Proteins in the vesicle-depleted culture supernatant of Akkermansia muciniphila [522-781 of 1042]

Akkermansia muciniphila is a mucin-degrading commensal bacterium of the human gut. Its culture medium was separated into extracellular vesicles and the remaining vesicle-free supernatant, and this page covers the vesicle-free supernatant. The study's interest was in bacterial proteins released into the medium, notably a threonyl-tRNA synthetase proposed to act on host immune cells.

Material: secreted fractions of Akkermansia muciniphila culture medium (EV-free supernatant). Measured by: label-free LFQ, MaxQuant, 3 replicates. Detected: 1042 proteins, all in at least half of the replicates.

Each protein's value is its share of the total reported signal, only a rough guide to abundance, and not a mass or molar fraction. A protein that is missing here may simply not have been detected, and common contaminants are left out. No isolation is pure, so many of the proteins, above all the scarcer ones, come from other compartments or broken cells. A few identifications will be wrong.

Gene name	Protein id	Name	Share (%)
Amuc_1637	B2UM13	Alpha amylase catalytic region	0.024
Amuc_1521	B2ULF5	DNA methylase N-4/N-6 domain protein	0.024
Amuc_1835	B2UN42	Exo-alpha-sialidase	0.024
rph	B2UNC2	Ribonuclease PH	0.023
Amuc_0378	B2UNA5	Redoxin domain protein	0.023
Amuc_0025	B2UL83	Tetratricopeptide TPR_2 repeat protein	0.023
Amuc_0900	B2UQJ8	Uncharacterized protein	0.023
Amuc_0676	B2UPX8	3-deoxy-8-phosphooctulonate synthase	0.023
Amuc_0216	B2UMB0	Enterotoxin	0.022
nusB	B2UNF0	Transcription antitermination protein NusB	0.022
def	B2UN70	Peptide deformylase	0.022
Amuc_0428	B2UNF4	PEP-CTERM protein-sorting domain-containing protein	0.022
Amuc_1859	B2UN62	2-dehydropantoate 2-reductase	0.022
truB	B2UQ50	tRNA pseudouridine synthase B	0.022
Amuc_0094	B2ULP5	Ribosomal protein S18	0.022
Amuc_1603	B2ULN6	DUF3472 domain-containing protein	0.022
Amuc_1473	B2UL22	Uncharacterized protein	0.022
rplW	B2UMT8	Large ribosomal subunit protein uL23	0.022
Amuc_1245	B2URI5	Mannose-6-phosphate isomerase	0.021
Amuc_0451	B2UNH7	Sulfatase	0.021
Amuc_0807	B2UQA5	TrkA-N domain protein	0.021
Amuc_1800	B2UN07	2,5-didehydrogluconate reductase	0.021
Amuc_1119	B2UR60	Peptidase M43 pregnancy-associated plasma-A domain-containing protein	0.021
Amuc_0084	B2ULE0	PA14 domain-containing protein	0.021
Amuc_1162	B2URA2	Threonine aldolase	0.021
Amuc_1597	B2ULN0	Polyprenyl synthetase	0.021
Amuc_1993	B2UP33	Uncharacterized protein	0.021
Amuc_0724	B2UQ26	Glucan endo-1,3-beta-D-glucosidase	0.02
Amuc_0667	B2UPW9	3-isopropylmalate dehydratase, small subunit	0.02
fmt	B2UQR9	Methionyl-tRNA formyltransferase	0.02
coaD	B2UMK0	Phosphopantetheine adenylyltransferase	0.02
Amuc_1393	B2UKU4	8-amino-7-oxononanoate synthase	0.02
Amuc_0857	B2UQF5	Response regulator receiver protein	0.02
Amuc_1008	B2UQU9	Glycoside hydrolase family 31	0.02
rnc	B2UPF8	Ribonuclease 3	0.019
Amuc_1343	B2UKP4	DUF5117 domain-containing protein	0.019
Amuc_0909	B2UQK6	3-phosphate/5-hydroxy nucleic acid ligase	0.019
queA	B2UQ15	S-adenosylmethionine:tRNA ribosyltransferase-isomerase	0.019
Amuc_1591	B2ULM4	Cytidyltransferase-related domain protein	0.019
Amuc_1804	B2UN11	Flavodoxin-like domain-containing protein	0.019
larC	B2ULM9	Pyridinium-3,5-bisthiocarboxylic acid mononucleotide nickel insertion protein	0.019
speA	B2UM33	Biosynthetic arginine decarboxylase	0.019
Amuc_0209	B2UMA4	dTDP-glucose 4,6-dehydratase	0.018
Amuc_1693	B2UM67	Oxoglutarate dehydrogenase (succinyl-transferring)	0.018
Amuc_1773	B2UMN5	DUF218 domain-containing protein	0.018
queC	B2UN88	7-cyano-7-deazaguanine synthase	0.018
nadE	B2UPI0	Glutamine-dependent NAD(+) synthetase	0.018
Amuc_1504	B2UL52	AMP nucleosidase	0.018
nth	B2UP17	Endonuclease III	0.018
Amuc_0463	B2UNI9	Phosphopantothenoylcysteine decarboxylase	0.018
Amuc_0466	B2UNJ2	TPR repeat-containing protein	0.018
Amuc_1271	B2URL1	GCN5-related N-acetyltransferase	0.018
obg	B2UQ30	GTPase Obg	0.018
Amuc_2153	B2UPT3	Uncharacterized protein	0.017
trpD	B2ULG6	Anthranilate phosphoribosyltransferase	0.017
Amuc_0174	B2ULX4	Uncharacterized protein	0.017
Amuc_1333	B2UKN4	PEP-CTERM sorting domain-containing protein	0.017
Amuc_1924	B2UNM1	Beta-N-acetylhexosaminidase	0.017
Amuc_1489	B2UL38	GMP kinase	0.017
Amuc_2011	B2UP50	Alanine racemase	0.017
Amuc_0913	B2UQL0	Corrinoid adenosyltransferase	0.017
Amuc_1964	B2UNR1	Homoserine dehydrogenase	0.017
Amuc_0873	B2UQH1	Amino acid-binding ACT	0.017
Amuc_1856	B2UN59	Metallophosphoesterase	0.017
Amuc_0338	B2UMX1	Uncharacterized protein	0.017
rpsT	B2UM23	Small ribosomal subunit protein bS20	0.017
Amuc_0697	B2UPZ9	Beta-glucanase	0.017
Amuc_0693	B2UPZ5	MnmC-like methyltransferase domain-containing protein	0.017
ispH	B2UM22	4-hydroxy-3-methylbut-2-enyl diphosphate reductase	0.017
Amuc_2102	B2UPN3	Aminotransferase class I and II	0.017
Amuc_0527	B2UNZ5	Serine acetyltransferase	0.016
Amuc_2020	B2UP59	LAO/AO transport system ATPase	0.016
Amuc_0718	B2UQ20	HAD-superfamily hydrolase, subfamily IA, variant 1	0.016
ligA	B2UL69	DNA ligase	0.016
Amuc_1562	B2ULJ6	ATP-dependent nuclease subunit B-like protein	0.016
lipA	B2UR33	Lipoyl synthase	0.016
Amuc_1789	B2UMQ1	Molecular chaperone	0.016
Amuc_1480	B2UL29	Peptidase S11 D-alanyl-D-alanine carboxypeptidase 1	0.016
rsmH	B2UPL0	Ribosomal RNA small subunit methyltransferase H	0.016
Amuc_0260	B2UMF4	Redoxin domain protein	0.016
murD	B2UPV8	UDP-N-acetylmuramoylalanine--D-glutamate ligase	0.016
Amuc_0786	B2UQ85	FAD dependent oxidoreductase	0.016
Amuc_1477	B2UL26	4-hydroxythreonine-4-phosphate dehydrogenase	0.016
Amuc_1842	B2UN48	RNA polymerase, sigma-24 subunit, ECF subfamily	0.015
Amuc_0327	B2UMW1	Antitoxin SocA-like Panacea domain-containing protein	0.015
rpe	B2UM28	Ribulose-phosphate 3-epimerase	0.015
Amuc_0053	B2ULB0	Periplasmic solute binding protein	0.015
Amuc_0183	B2UM78	Beta-lactamase	0.015
Amuc_0678	B2UPY0	Organic solvent tolerance-like N-terminal domain-containing protein	0.015
Amuc_1272	B2URL2	Uncharacterized protein	0.015
Amuc_0340	B2UMX3	CMP/dCMP deaminase zinc-binding	0.015
Amuc_0771	B2UQ71	Beta-galactosidase	0.015
Amuc_0370	B2UN03	Uncharacterized protein	0.015
Amuc_2031	B2UP70	Dihydrofolate reductase	0.015
rplX	B2UQM2	Large ribosomal subunit protein uL24	0.015
Amuc_1280	B2URM0	Aminopeptidase	0.015
mreB	B2UP08	Cell shape-determining protein MreB	0.014
Amuc_1022	B2UQW3	Lipolytic protein G-D-S-L family	0.014
Amuc_0459	B2UNI5	RNA polymerase, sigma-24 subunit, ECF subfamily	0.014
gyrB	B2URM5	DNA gyrase subunit B	0.014
Amuc_0280	B2UMR6	Ribonuclease	0.014
Amuc_2001	B2UP41	Putative lipoprotein	0.014
ftsA	B2ULV3	Cell division protein FtsA	0.014
Amuc_1262	B2URK2	Pyridoxamine 5-phosphate oxidase	0.014
Amuc_0289	B2UMS5	PpiC-type peptidyl-prolyl cis-trans isomerase	0.014
Amuc_2010	B2UP49	HNH Cas9-type domain-containing protein	0.014
Amuc_0072	B2ULC8	Metallophosphoesterase	0.014
Amuc_0984	B2UQS8	4Fe-4S ferredoxin iron-sulfur binding domain protein	0.014
Amuc_1969	B2UNR6	Uncharacterized protein	0.014
Amuc_1428	B2UKX7	Phosphate acetyltransferase	0.014
Amuc_0455	B2UNI1	Lipolytic protein G-D-S-L family	0.014
Amuc_1258	B2URJ8	Glutamine synthetase catalytic region	0.013
gpsA	B2UQ94	Glycerol-3-phosphate dehydrogenase	0.013
Amuc_0779	B2UQ78	Nuclease (SNase domain protein)	0.013
Amuc_0748	B2UQ49	Riboflavin biosynthesis protein	0.013
Amuc_1914	B2UNL1	Restriction modification system DNA specificity domain	0.013
Amuc_0051	B2ULA8	Single-stranded-DNA-specific exonuclease RecJ	0.013
Amuc_1799	B2UN06	Uncharacterized Fe-S center protein, putative ferredoxin	0.013
Amuc_0729	B2UQ31	Aminoglycoside phosphotransferase	0.013
Amuc_0539	B2UP07	Glycoside hydrolase family 2 sugar binding	0.013
Amuc_0687	B2UPY9	Outer membrane autotransporter barrel domain protein	0.013
Amuc_0391	B2UNB8	Peptidase M23	0.013
Amuc_2058	B2UP97	Uncharacterized protein	0.013
pfp	B2UM45	Pyrophosphate--fructose 6-phosphate 1-phosphotransferase	0.013
Amuc_1527	B2ULG1	Aldo/keto reductase	0.013
hisF	B2UQA2	Imidazole glycerol phosphate synthase subunit HisF	0.013
Amuc_0700	B2UQ02	Lipoprotein	0.013
Amuc_0514	B2UNY2	Peptidoglycan glycosyltransferase	0.013
Amuc_1404	B2UKV4	Sel1 domain protein repeat-containing protein	0.013
Amuc_0328	B2UMW2	AAA_23 domain-containing protein	0.012
Amuc_0186	B2UM81	Glycoside hydrolase family 95	0.012
Amuc_1944	B2UNP1	6-phosphogluconate dehydrogenase NAD-binding	0.012
Amuc_1913	B2UNL0	Type I restriction enzyme R Protein	0.012
Amuc_0018	B2UL76	Xylose isomerase	0.012
Amuc_1227	B2URG7	Nucleoid-associated protein Amuc_1227	0.012
Amuc_1219	B2URF9	Uncharacterized protein	0.012
Amuc_0461	B2UNI7	PDZ/DHR/GLGF domain protein	0.012
Amuc_0470	B2UNT8	Aminotransferase class V	0.012
Amuc_0256	B2UMF0	2-amino-4-hydroxy-6-hydroxymethyldihydropteridine pyrophosphokinase	0.012
Amuc_0326	B2UMW0	Uncharacterized protein	0.012
Amuc_0337	B2UMX0	Prephenate dehydrogenase	0.012
Amuc_0483	B2UNV1	t(6)A37 threonylcarbamoyladenosine biosynthesis protein TsaE	0.011
dnaX	B2URG8	DNA polymerase III subunit gamma/tau	0.011
Amuc_0850	B2UQE8	RNA methyltransferase, TrmA family	0.011
Amuc_1869	B2UN72	Glycosyl transferase group 1	0.011
Amuc_1802	B2UN09	Aldo/keto reductase	0.011
Amuc_0901	B2UQJ9	Uncharacterized protein	0.011
Amuc_1425	B2UKX4	Kelch repeat-containing protein	0.011
Amuc_0627	B2UPI7	Peptidase M60 domain-containing protein	0.011
Amuc_0230	B2UMC4	Short-chain dehydrogenase/reductase SDR	0.011
purN	B2URM1	Phosphoribosylglycinamide formyltransferase	0.011
Amuc_0071	B2ULC7	Universal stress protein	0.011
proA	B2UNZ6	Gamma-glutamyl phosphate reductase	0.011
Amuc_0698	B2UQ00	Beta-glucanase	0.011
Amuc_0133	B2ULT3	ParB-like partition protein	0.011
Amuc_0574	B2UPD4	zf-RING_7 domain-containing protein	0.01
glaA	B2UL12	Alpha-1,3-galactosidase A	0.01
uvrB	B2ULI9	UvrABC system protein B	0.01
Amuc_2017	B2UP56	Uncharacterized phage-associated protein-like protein	0.01
Amuc_1268	B2URK8	L-serine dehydratase	0.01
Amuc_1016	B2UQV7	DUF3820 family protein	0.01
Amuc_0016	B2UL74	DUF4197 domain-containing protein	0.01
clpX	B2UQZ1	ATP-dependent Clp protease ATP-binding subunit ClpX	0.01
Amuc_1385	B2UKT6	Uncharacterized protein	0.01
tgt	B2UMR2	Queuine tRNA-ribosyltransferase	0.01
Amuc_0454	B2UNI0	SASA domain-containing protein	0.01
Amuc_0473	B2UNU1	Aspartyl protease	0.01
Amuc_1871	B2UN74	Chorismate binding-like protein	0.01
aroE	B2UNR8	Shikimate dehydrogenase (NADP(+))	0.01
menD	B2UPN5	2-succinyl-5-enolpyruvyl-6-hydroxy-3-cyclohexene-1-carboxylate synthase	0.0099
Amuc_2023	B2UP62	Uncharacterized protein	0.0099
Amuc_0542	B2UP10	Siroheme decarboxylase	0.0099
Amuc_0066	B2ULC2	Putative ATP/GTP-binding protein	0.0098
Amuc_0099	B2ULQ0	Phosphodiesterase, MJ0936 family	0.0098
thyA	B2UP71	Thymidylate synthase	0.0097
Amuc_0010	B2UL68	Alpha-L-fucosidase	0.0096
Amuc_1567	B2ULK1	Methylated-DNA--protein-cysteine methyltransferase	0.0096
Amuc_1499	B2UL48	Putative sigma E regulatory protein, MucB/RseB	0.0096
Amuc_1635	B2UM11	Thioredoxin domain-containing protein	0.0096
Amuc_0952	B2UQP9	PEP-CTERM protein-sorting domain-containing protein	0.0095
Amuc_1461	B2UL10	Ribosomal RNA small subunit methyltransferase E	0.0095
Amuc_0920	B2UQL7	Glycosyl hydrolase family 109 protein 2	0.0095
Amuc_0918	B2UQL5	FolC bifunctional protein	0.0095
Amuc_0127	B2ULS7	Transposase IS3/IS911 family protein	0.0095
Amuc_1587	B2ULM0	tRNA-dihydrouridine synthase	0.0094
Amuc_1764	B2UMM6	YqgE/AlgH family protein	0.0094
Amuc_0007	B2UL65	GTP cyclohydrolase 1 type 2 homolog	0.0094
Amuc_0885	B2UQI3	Dihydrolipoamide acetyltransferase component of pyruvate dehydrogenase complex	0.0093
lpxD	B2UND2	UDP-3-O-acylglucosamine N-acyltransferase	0.0093
Amuc_1287	B2URM7	LUD_dom domain-containing protein	0.0093
Amuc_0683	B2UPY5	DNA helicase	0.0092
Amuc_0571	B2UPD1	MazG family protein	0.0091
Amuc_2124	B2UPQ5	Nicotinate-nucleotide adenylyltransferase	0.0091
acpS	B2URE8	Holo-[acyl-carrier-protein] synthase	0.009
Amuc_0855	B2UQF3	Alpha-galactosidase	0.009
Amuc_0680	B2UPY2	Haloacid dehalogenase-like hydrolase	0.0089
hisB	B2UL23	Imidazoleglycerol-phosphate dehydratase	0.0089
Amuc_2176	B2UPV5	Excinuclease ABC, A subunit	0.0089
Amuc_1261	B2URK1	Putative glucose-6-phosphate 1-epimerase	0.0088
Amuc_0090	B2ULP1	Hydroxymethylbilane synthase	0.0088
Amuc_1769	B2UMN1	Non-specific serine/threonine protein kinase	0.0086
Amuc_1435	B2UKY4	UDP-glucose 6-dehydrogenase	0.0085
rpsP	B2UMG5	Small ribosomal subunit protein bS16	0.0084
panC	B2UND0	Pantothenate synthetase	0.0084
recR	B2UKM6	Recombination protein RecR	0.0083
Amuc_0371	B2UN98	Two component regulator propeller domain protein	0.0083
Amuc_0069	B2ULC5	NAD-dependent epimerase/dehydratase	0.0083
Amuc_0486	B2UNV4	Ferric uptake regulator, Fur family	0.0082
Amuc_1533	B2ULG7	Indole-3-glycerol-phosphate synthase	0.0082
Amuc_0695	B2UPZ7	Squalene cyclase C-terminal domain-containing protein	0.0081
Amuc_1274	B2URL4	Uncharacterized protein	0.0081
bioA	B2UNW1	Adenosylmethionine-8-amino-7-oxononanoate aminotransferase	0.008
Amuc_1098	B2UR39	Type II and III secretion system protein	0.008
Amuc_0058	B2ULB5	ATP:guanido phosphotransferase	0.008
Amuc_0396	B2UNC3	Type I phosphodiesterase/nucleotide pyrophosphatase	0.0079
Amuc_1194	B2URD4	DNA topoisomerase (ATP-hydrolyzing)	0.0078
Amuc_0116	B2ULR7	FAD dependent oxidoreductase	0.0078
Amuc_1928	B2UNM5	Periplasmic binding protein	0.0077
ruvA	B2UKW6	Holliday junction ATP-dependent DNA helicase RuvA	0.0076
Amuc_0546	B2UP14	Biopolymer transport protein ExbD/TolR	0.0076
Amuc_0452	B2UNH8	DEAD/DEAH box helicase domain protein	0.0076
Amuc_0249	B2UME3	N-acetyltransferase domain-containing protein	0.0076
sigA	B2UM02	RNA polymerase sigma factor SigA	0.0074
Amuc_0057	B2ULB4	UvrB/UvrC protein	0.0074
Amuc_1989	B2UNT4	LamG domain-containing protein	0.0074
Amuc_0669	B2UPX1	2-alkenal reductase	0.0073
Amuc_1253	B2URJ3	Glutamate synthase (Ferredoxin)	0.0073
Amuc_1456	B2UL05	Uncharacterized protein	0.0073
Amuc_0125	B2ULS5	Lipolytic protein G-D-S-L family	0.0072
xseB	B2UMV0	Exodeoxyribonuclease 7 small subunit	0.0072
dxs	B2UMV1	1-deoxy-D-xylulose-5-phosphate synthase	0.0072
Amuc_0115	B2ULR6	Uncharacterized protein	0.0072
Amuc_2039	B2UP78	(R)-citramalate synthase	0.0072
Amuc_0022	B2UL80	Lipolytic protein G-D-S-L family	0.0071
Amuc_1710	B2UMH2	DNA helicase	0.0071
Amuc_1054	B2UQZ5	Uncharacterized protein	0.0071
Amuc_1188	B2URC8	Uncharacterized protein	0.0071
Amuc_0953	B2UQQ0	Sulfatase	0.007
Amuc_2012	B2UP51	Transcriptional regulator, BadM/Rrf2 family	0.0069
Amuc_1899	B2UNJ7	Flavodoxin/nitric oxide synthase	0.0069
Amuc_1645	B2UM21	tRNA-dihydrouridine synthase	0.0069
Amuc_0959	B2UQQ6	dITP/XTP pyrophosphatase	0.0069
Amuc_1294	B2URN3	Assimilatory sulfite reductase (NADPH)	0.0069
Amuc_0248	B2UME2	Nitroreductase	0.0067
mraZ	B2UPK9	Transcriptional regulator MraZ	0.0066
Amuc_0770	B2UQ70	Nitroreductase	0.0065
Amuc_1565	B2ULJ9	Alpha-2-macroglobulin domain protein	0.0064
Amuc_2165	B2UPU4	PEP-CTERM domain-containing protein	0.0064
Amuc_1616	B2ULZ2	Polysaccharide deacetylase	0.0064
Amuc_1176	B2URB6	TIGR01777 family protein	0.0063
Amuc_1977	B2UNS4	Methyltrans_SAM domain-containing protein	0.0063
Amuc_0822	B2UQC0	TatD-related deoxyribonuclease	0.0062
Amuc_0837	B2UQD5	SASA domain-containing protein	0.0062
Amuc_1144	B2UR85	Uncharacterized protein	0.0061
Amuc_1437	B2UKY6	CBM6 domain-containing protein	0.0061
Amuc_1776	B2UMN8	TPR repeat-containing protein	0.0061
Amuc_0246	B2UME0	Transcriptional regulator, MarR family	0.0061
Amuc_1187	B2URC7	Alpha-galactosidase	0.0061
Amuc_1102	B2UR43	Uncharacterized protein	0.0061
Amuc_2107	B2UPN8	PDZ domain-containing protein	0.0061